**Bacteroides thetaiotaomicron BT_3901a – Conserved hypothetical membrane protein**

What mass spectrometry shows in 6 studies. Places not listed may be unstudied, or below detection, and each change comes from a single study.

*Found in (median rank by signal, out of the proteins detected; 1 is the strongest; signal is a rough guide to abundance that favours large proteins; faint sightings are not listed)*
- cultured cells [no. 150 of 1900 (4 studies, 13 to 410)]
- cultured cells (Bacteroides thetaiotaomicron with Agathobacter rectalis) [no. 190 of 2000 (1 study)]

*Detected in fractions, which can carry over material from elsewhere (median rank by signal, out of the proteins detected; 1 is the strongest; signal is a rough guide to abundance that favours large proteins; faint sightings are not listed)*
- cultured cells, outer membrane vesicles [no. 17 of 760 (1 study)]
- cultured cells, membranes [no. 95 of 3200 (1 study)]

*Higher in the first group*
- whole cells of Bacteroides thetaiotaomicron VPI-5482 | BT1221 (G6PDH) deletion vs wild type | 2.1× (n=6)

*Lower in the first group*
- whole cells of Bacteroides thetaiotaomicron VPI-5482 | ppGpp0 in rokA deletion vs rokA deletion alone | 1.5× (n=5)